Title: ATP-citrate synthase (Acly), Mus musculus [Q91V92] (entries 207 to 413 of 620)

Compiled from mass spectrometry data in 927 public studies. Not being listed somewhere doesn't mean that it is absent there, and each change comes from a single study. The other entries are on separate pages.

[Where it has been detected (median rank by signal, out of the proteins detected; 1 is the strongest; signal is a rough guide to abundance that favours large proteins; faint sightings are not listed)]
mammary tumor cells: rank 440 of 2800 (2 studies, 170 to 700)
ovary: rank 690 of 6900 (2 studies, 130 to 1300)
lung adenocarcinoma cells: rank 620 of 5500 (1 study)
J774A.1 cells: rank 650 of 5900 (1 study)
kidney: rank 570 of 4600 (29 studies, middle half 270 to 840)
stomach: rank 750 of 7700 (3 studies, 700 to 770)
subcutaneous adipose tissue: rank 680 of 6200 (2 studies, 380 to 970)
rod photoreceptors: rank 280 of 1100 (1 study)
Paneth cells: rank 580 of 4600 (1 study)
granulosa cells: rank 490 of 3200 (1 study)
spleen T cells: rank 510 of 3300 (1 study)
lens fiber cells: rank 420 of 2300 (1 study)
GT1-7 cells: rank 540 of 3700 (1 study)
cerebellum: rank 530 of 3500 (12 studies, middle half 430 to 700)
cornea (Mus musculus with Homo sapiens): rank 260 of 830 (1 study)
aortic arch: rank 390 of 1900 (2 studies, 230 to 560)
BV-2 cells: rank 700 of 6000 (5 studies, 430 to 870)
Paneth cells (Mus musculus with Salmonella enterica): rank 610 of 4600 (1 study)
ileum: rank 360 of 1600 (3 studies, 360 to 570)
mast cells: rank 740 of 6600 (1 study)
cortical cultures: rank 480 of 2700 (2 studies, 230 to 720)
gonadal white adipose tissue: rank 300 of 1000 (1 study)
inhibitory forebrain neurons: rank 580 of 3800 (1 study)
caudate putamen: rank 360 of 1500 (1 study)
middle cerebral artery: rank 310 of 1100 (1 study)
cornea: rank 300 of 1000 (2 studies, 250 to 360)
cardiac endothelial cells: rank 440 of 2100 (1 study)
embryo: rank 710 of 5400 (2 studies, 290 to 1100)
podocytes: rank 710 of 5500 (2 studies, 540 to 880)
kidney tubules: rank 760 of 6100 (2 studies, 650 to 860)
cortical projection neurons: rank 370 of 1400 (1 study)
pre-B cells: rank 530 of 3000 (2 studies, 190 to 880)
calvaria: rank 690 of 4600 (1 study)
bone marrow-derived macrophages: rank 610 of 3600 (13 studies, middle half 470 to 990)
osteoclasts: rank 600 of 3400 (1 study)
skin: rank 530 of 2600 (4 studies, 200 to 700)
rectus femoris muscle: rank 540 of 2700 (1 study)
RAW264.7 cells: rank 650 of 3800 (6 studies, 360 to 780)
dentate gyrus granule cell layer: rank 640 of 3700 (1 study)
ventral mesencephalon: rank 400 of 1500 (1 study)
immortalized bone marrow-derived macrophages: rank 700 of 4400 (5 studies, 260 to 1600)
muscle stem cells: rank 810 of 5900 (2 studies, 480 to 1100)
leukemia stem cells: rank 830 of 6100 (2 studies, 790 to 870)
jejunum: rank 730 of 4500 (4 studies, 540 to 1500)
hippocampal CA pyramidal cell layer: rank 670 of 3800 (1 study)
small cell lung cancer cells: rank 850 of 5700 (1 study)
3T3-L1 adipocytes: rank 610 of 3000 (1 study)
gonadal white adipocytes: rank 1000 of 7600 (1 study)
naive CD8+ T cells: rank 780 of 4700 (2 studies, 770 to 800)
primary myoblasts: rank 820 of 5000 (2 studies, 650 to 980)
intestinal epithelial cells: rank 980 of 7300 (1 study)
bone marrow: rank 910 of 6200 (3 studies, 850 to 910)
microglia: rank 860 of 5600 (10 studies, middle half 770 to 1300)
forearm bone: rank 920 of 6400 (1 study)
motor cortex: rank 530 of 2100 (1 study)
saliva: rank 620 of 2700 (1 study)
EpH4 cells: rank 500 of 1800 (1 study)
forebrain excitatory neurons: rank 810 of 4700 (1 study)
primary hepatocytes: rank 850 of 4900 (2 studies, 480 to 1200)
γδT17 cells: rank 950 of 6100 (1 study)
round spermatids: rank 960 of 6100 (2 studies, 670 to 1300)
medial forebrain bundle: rank 470 of 1500 (1 study)
late 2-cell embryo: rank 910 of 5200 (2 studies, 810 to 1000)
CT26 cells: rank 580 of 2100 (1 study)
Hoxb8-derived macrophages: rank 910 of 5100 (2 studies, 760 to 1100)
bone marrow stromal cells: rank 360 of 800 (1 study)
dentate gyrus: rank 790 of 3800 (2 studies, 780 to 810)
lacrimal gland: rank 500 of 1500 (1 study)
small mesenteric artery: rank 430 of 1100 (1 study)
glomerular endothelial cells: rank 820 of 4000 (1 study)
kidney glomerulus: rank 1200 of 8800 (1 study)
Pfa1 embryonic fibroblasts: rank 570 of 1900 (1 study)
pelvis: rank 1000 of 6100 (1 study)
ileum (Mus musculus with Schistosoma mansoni): rank 430 of 1100 (1 study)
suprachiasmatic nucleus: rank 510 of 1500 (1 study)
superior mesenteric artery: rank 670 of 2400 (1 study)
small intestine: rank 1000 of 6000 (2 studies, 1000 to 1100)
RIL-175 cells: rank 600 of 1900 (1 study)
skeletal muscle fibers: rank 560 of 1700 (2 studies, 530 to 590)
cortical GFP-negative cells: rank 870 of 3900 (2 studies, 860 to 870)
intestinal crypts: rank 860 of 3800 (2 studies, 760 to 950)
late 1-cell embryo: rank 1000 of 5200 (2 studies, 950 to 1100)
dorsal root ganglion macrophages: rank 610 of 1900 (1 study)
mesangial cells: rank 840 of 3500 (1 study)
cardiac outflow tract: rank 1100 of 6200 (1 study)
intestine: rank 1100 of 6000 (4 studies, 330 to 2800)
mammary xenograft tumor (Homo sapiens with Mus musculus): rank 1300 of 8100 (1 study)
trachea: rank 520 of 1300 (1 study)
femur: rank 1200 of 6200 (1 study)
blastocyst: rank 950 of 4200 (5 studies, 800 to 1600)
marginal zone B cells: rank 1000 of 4900 (1 study)
splenic marginal zone B cells: rank 1000 of 4900 (1 study)
blood plasma: rank 440 of 840 (3 studies, 350 to 540)
MII oocytes: rank 1100 of 5200 (3 studies, 1100 to 1300)
small intestine epithelium: rank 1000 of 4200 (2 studies, 970 to 1100)
right atrium: rank 1200 of 5500 (2 studies, 1000 to 1300)
Hepa 1-6 cells: rank 1200 of 6100 (2 studies, 380 to 2100)
C2C12 myotubes: rank 970 of 3700 (4 studies, 890 to 1200)
Purkinje cells: rank 820 of 2600 (1 study)
aortic root: rank 800 of 2400 (1 study)
triceps brachii muscle: rank 730 of 2000 (1 study)
hepatoma cells: rank 1500 of 8600 (1 study)
full-grown oocytes: rank 940 of 3200 (2 studies, 710 to 1200)
cultured microglia: rank 1400 of 7000 (1 study)
kidney abscess (Mus musculus with Staphylococcus aureus): rank 770 of 2100 (1 study)
E0771 cells: rank 1300 of 6000 (1 study)
prostate: rank 950 of 3100 (2 studies, 590 to 1300)
LSK hematopoietic stem and progenitor cells: rank 670 of 1500 (1 study)
bone marrow inflammatory monocytes: rank 1500 of 6700 (1 study)
splenic red pulp macrophages: rank 1400 of 6400 (1 study)
glomerulus: rank 1200 of 4200 (5 studies, 650 to 1700)
urine: rank 830 of 2000 (1 study)
abscess interface (Mus musculus with Staphylococcus aureus): rank 890 of 2200 (1 study)
brain endothelial cells: rank 1200 of 4300 (5 studies, 800 to 1500)
cochlea: rank 700 of 1300 (1 study)
morula: rank 960 of 2400 (4 studies, 750 to 2000)
8-cell embryo: rank 850 of 1900 (4 studies, 640 to 990)
gastrocnemius muscle: rank 1300 of 4100 (3 studies, 1100 to 2600)
splenic CD4+ T cells: rank 800 of 1700 (1 study)
left atrium: rank 1400 of 5300 (2 studies, 1300 to 1600)
oocytes: rank 1100 of 2800 (6 studies, 600 to 1700)
germinal vesicle oocytes: rank 1300 of 3800 (2 studies, 1000 to 1500)
liver-recruited macrophages: rank 1400 of 4600 (1 study)
2-cell embryo: rank 910 of 1800 (2 studies, 870 to 960)
4-cell embryo: rank 940 of 1700 (4 studies, 680 to 1000)
cecal submucosal edema: rank 1000 of 2100 (1 study)
1-cell embryo: rank 1100 of 2000 (2 studies, 1000 to 1200)
hippocampal graft (Homo sapiens with Mus musculus): rank 2100 of 7600 (1 study)
heart left ventricle: rank 1700 of 4700 (2 studies, 870 to 2500)
soleus muscle: rank 1700 of 4500 (6 studies, 1100 to 2800)
skeletal muscle: rank 1400 of 3300 (13 studies, middle half 780 to 1700)
metaphase II oocytes: rank 1000 of 1600 (1 study)
kidney cortex: rank 1100 of 1700 (2 studies, 930 to 1200)
heart: rank 1700 of 4200 (25 studies, middle half 640 to 2200)
reticulocytes: rank 1200 of 2000 (1 study)
muscle-tendon junction: rank 1600 of 3400 (1 study)
bone marrow-derived macrophages (Mus musculus with Mycobacterium avium): rank 1300 of 2100 (1 study)
right ventricle: rank 1900 of 4900 (3 studies, 1300 to 2500)
cerebrospinal fluid: rank 1400 of 2500 (2 studies, 1400 to 1500)
quadriceps muscle: rank 1600 of 3100 (3 studies, 1200 to 1600)
oocytes and preimplantation embryos: rank 1500 of 2600 (1 study)
cardiomyocytes: rank 2400 of 5800 (2 studies, 2100 to 2700)
left ventricle: rank 2300 of 4900 (4 studies, 1400 to 3300)

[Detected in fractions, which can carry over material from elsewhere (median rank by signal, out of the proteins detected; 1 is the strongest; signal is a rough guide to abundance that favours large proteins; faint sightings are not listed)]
MIN6 cells, extracellular vesicles: rank 3 of 1100 (1 study)
striatum synaptosomes, synaptosomes: rank 20 of 2500 (1 study)
MIN6 cells, culture medium: rank 15 of 1100 (1 study)
liver, extracellular vesicles: rank 21 of 1400 (1 study)
SCLC cells, extracellular vesicles: rank 37 of 2300 (1 study)
liver, post-nuclear supernatant: rank 53 of 3800 (1 study)
primary myoblasts, cytoplasm: rank 85 of 3800 (1 study)
bone marrow c-Kit+ cells, culture medium: rank 47 of 1000 (1 study)
dermal microvascular endothelial cells, extracellular vesicles: rank 84 of 3300 (1 study)
retina outer nuclear layer, outer nuclear layer: rank 89 of 3200 (1 study)
TKE2 cells, extracellular vesicles: rank 67 of 1200 (1 study)
liver, cytoplasm: rank 160 of 6600 (1 study)
cortical neuron neurites, neurites: rank 130 of 4500 (1 study)
small intestine, extracellular vesicles: rank 61 of 900 (1 study)
pancreas, soluble fraction: rank 130 of 4000 (1 study)
retina photoreceptor segments, photoreceptor segments: rank 120 of 3000 (1 study)
MC38 cells, culture medium: rank 92 of 1800 (1 study)
brain, synaptic vesicles: rank 120 of 3100 (1 study)
bone marrow-derived macrophages, culture medium: rank 78 of 1200 (1 study)
MH-S cells, extracellular vesicles: rank 150 of 4300 (1 study)
pancreatic cancer cells, culture medium: rank 120 of 2800 (1 study)
neocortex, 80S ribosomes: rank 120 of 2200 (1 study)
early differentiated embryonic stem cells, chromatin: rank 160 of 4200 (1 study)
epiblast stem cells, chromatin: rank 160 of 4000 (1 study)
spinal cord, insoluble fraction: rank 160 of 3800 (1 study)
RAW264.7 osteoclast-like cells, extracellular vesicles: rank 66 of 610 (1 study)
embryonic stem cells, cytosol: rank 160 of 3300 (1 study)
embryonic fibroblasts, cytoplasm: rank 130 of 2000 (1 study)
embryonic fibroblasts, chromatin gradient fraction 3: rank 100 of 990 (1 study)
brown adipose tissue, mitochondria: rank 120 of 1300 (4 studies, 24 to 180)
cortical cultures, culture medium (Mus musculus with Human alphaherpesvirus 1): rank 180 of 2600 (1 study)
Neuro-2a cells, soluble fraction: rank 120 of 1300 (1 study)
9091 pancreatic cancer cells, culture medium: rank 190 of 2700 (1 study)
cortical neurons, membranes: rank 160 of 1900 (1 study)
liver, membranes: rank 220 of 3500 (1 study)
cortical neuron soma, soma: rank 290 of 5800 (1 study)
hepatic stellate cells, cytosol: rank 220 of 3100 (1 study)
bone marrow neutrophils, neutrophil extracellular traps (Mus musculus with SFTS virus): rank 260 of 4200 (1 study)
mesothelial cells, cytosol: rank 260 of 4200 (1 study)
retina, membranes: rank 220 of 2600 (2 studies, 200 to 230)
C2C12 cells, extracellular vesicles: rank 100 of 540 (1 study)
cancer-associated fibroblasts, culture medium: rank 260 of 3400 (1 study)
brain, membranes: rank 270 of 3900 (3 studies, 260 to 850)
hepatocytes, culture medium: rank 160 of 1400 (1 study)
cerebral cortex, synaptoneurosomes: rank 330 of 5500 (2 studies, 150 to 510)
4T1 cells, extracellular vesicles: rank 150 of 1100 (1 study)
neocortex, polysomes: rank 210 of 2000 (1 study)
frontal cortex, synaptosomes: rank 260 of 3000 (1 study)
lung, integral membranes: rank 240 of 2200 (1 study)
hippocampus, FACS-sorted mossy fiber synaptosomes: rank 250 of 2400 (1 study)
brain, synaptoneurosomes: rank 330 of 4300 (1 study)
small intestinal epithelial cells, cytosol: rank 360 of 4900 (1 study)
cortical cultures, culture medium: rank 260 of 2500 (1 study)
Melan-A cells, extracellular vesicles: rank 150 of 830 (1 study)
bone marrow, cytoplasm: rank 450 of 7300 (1 study)
brain endothelial cells, culture medium: rank 240 of 2000 (1 study)
cortical neurons, axons: rank 180 of 1100 (1 study)
bone marrow neutrophils, neutrophil extracellular traps: rank 380 of 4600 (1 study)
liver, nuclear extract: rank 460 of 6500 (1 study)
embryonic fibroblasts, chromatin gradient fraction 4: rank 250 of 1900 (1 study)
primary hepatocytes, culture medium: rank 310 of 2900 (1 study)
8661 pancreatic cancer cells, culture medium: rank 300 of 2600 (1 study)
67NR cells, extracellular vesicles: rank 130 of 510 (1 study)
lung, soluble fraction: rank 260 of 1900 (1 study)